Phosphosite changes in human U2OS osteosarcoma cells after 1 h thapsigargin

U2OS osteosarcoma cells were exposed to thapsigargin for one hour or to DMSO as a control, and TiO2-enriched phosphopeptides from whole-cell lysates were compared by label-free mass spectrometry. Thapsigargin inhibits the SERCA calcium pump, emptying ER calcium stores and provoking the unfolded protein response, in which PERK phosphorylates eIF2-alpha to attenuate translation. The study proposes that this translational arrest inhibits DNA replication through Claspin, Chk1 and the replication regulator RIF1.

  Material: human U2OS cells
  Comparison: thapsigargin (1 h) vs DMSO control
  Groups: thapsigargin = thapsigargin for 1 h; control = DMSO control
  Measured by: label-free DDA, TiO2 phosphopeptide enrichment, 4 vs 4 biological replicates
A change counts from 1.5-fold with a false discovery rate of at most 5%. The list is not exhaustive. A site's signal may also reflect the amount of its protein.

Of 8024 phosphorylation sites compared, 20 were higher and 24 lower in “thapsigargin” than in “control”.

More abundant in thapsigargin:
gene,site,accession,description,fold,same_direction_in
SERBP1,S330,Q8NC51,SERPINE1 mRNA-binding protein 1,9.1-fold,4/4
BRI3BP,S248,Q8WY22,BRI3-binding protein,7.1-fold,4/4
PEA15,S116,Q15121,Astrocytic phosphoprotein PEA-15,5.4-fold,4/4
RIF1,S1431,Q5UIP0,Telomere-associated protein RIF1,4.3-fold,4/4
PHF14,S290,O94880,PHD finger protein 14,3.9-fold,4/4
EIF5B,S107,A0A087WUT6,Eukaryotic translation initiation factor 5B,3.5-fold,4/4
EIF2S2,S105,P20042,Eukaryotic translation initiation factor 2 subunit 2,3.5-fold,4/4
DYNC1LI1,T513,Q9Y6G9,Cytoplasmic dynein 1 light intermediate chain 1,3.4-fold,4/4
R3HDM2,S143,Q9Y2K5,R3H domain-containing protein 2,3.4-fold,4/4
EIF2S2,T111,P20042,Eukaryotic translation initiation factor 2 subunit 2,2.8-fold,4/4
ATF7,T53,P17544,Cyclic AMP-dependent transcription factor ATF-7,2.8-fold,4/4
JUN,S63,P05412,Transcription factor Jun,2.7-fold,4/4
STIM1,S660,Q13586,Stromal interaction molecule 1,2.7-fold,4/4
NUP50,S221,Q9UKX7,Nuclear pore complex protein Nup50,2.7-fold,4/4
CASC3,S125,O15234,Protein CASC3,2.4-fold,4/4
ARHGEF7,S694,Q14155,Rho guanine nucleotide exchange factor 7,2.4-fold,4/4
RXRA,S21,P19793,Retinoic acid receptor RXR-alpha,2.3-fold,4/4
TCF12,S79,Q99081,Transcription factor 12,2.3-fold,4/4
ZC3H13,S1409,Q5T200,Zinc finger CCCH domain-containing protein 13,2.1-fold,4/4
NMD3,S468,Q96D46,60S ribosomal export protein NMD3,1.9-fold,4/4

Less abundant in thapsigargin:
gene_name,residue,accession,description,fold,same_direction_in
LARP6,S396,Q9BRS8,La-related protein 6,6.4-fold,3/3
SYMPK,S1243,Q92797,Symplekin,5.5-fold,3/3
SIPA1L1,S1508,O43166,Signal-induced proliferation-associated 1-like protein 1,4.9-fold,3/3
CBX8,S311,Q9HC52,Chromobox protein homolog 8,4.9-fold,4/4
NUPR1,S58,O60356,Nuclear protein 1,4.2-fold,4/4
RPS10,S146,P46783,Small ribosomal subunit protein eS10,3.7-fold,4/4
MAP1B,S2209 and/or S2211,P46821,Microtubule-associated protein 1B,3.4-fold,4/4
CBX5,S14,P45973,Chromobox protein homolog 5,3.3-fold,3/3
GMPS,T318,P49915,GMP synthase [glutamine-hydrolyzing],3.1-fold,4/4
CCND2,S271,P30279,G1/S-specific cyclin-D2,3.1-fold,4/4
RFX1,S159,P22670,MHC class II regulatory factor RFX1,2.8-fold,3/3
MAP1B,S1427,P46821,Microtubule-associated protein 1B,2.8-fold,4/4
C11orf30,T208,E9PMC9,Protein EMSY,2.7-fold,3/3
KNOP1,S387,Q1ED39,Lysine-rich nucleolar protein 1,2.3-fold,4/4
MYC,S296 and/or S308,P01106,Myc proto-oncogene protein,2.3-fold,4/4
RFX7,S1178,Q2KHR2,DNA-binding protein RFX7,2.3-fold,4/4
NES,S564,P48681,Nestin,2.2-fold,4/4
PCBP2,S189,Q15366,Poly(rC)-binding protein 2,2.1-fold,3/3
CDCA3,S209,Q99618,Cell division cycle-associated protein 3,2.1-fold,4/4
HCFC1,S666,P51610,Host cell factor 1,2.1-fold,4/4
RFC1,T161,P35251,Replication factor C subunit 1,2-fold,4/4
SRRM2,S2449,Q9UQ35,Serine/arginine repetitive matrix protein 2,1.9-fold,4/4
MAP1B,S1252,P46821,Microtubule-associated protein 1B,1.9-fold,4/4
MAP4,T571,P27816,Microtubule-associated protein,1.8-fold,4/4

Translation factors feature among the sites that rise, including two eIF2 beta sites (EIF2S2 S105 and T111) and EIF5B S107, alongside the stress-responsive JUN S63. RIF1 S1431 also rises, which fits the study's identification of RIF1 in the replication-inhibitory pathway. Sites that fall include ones on MYC, cyclin D2 and replication factor C subunit 1.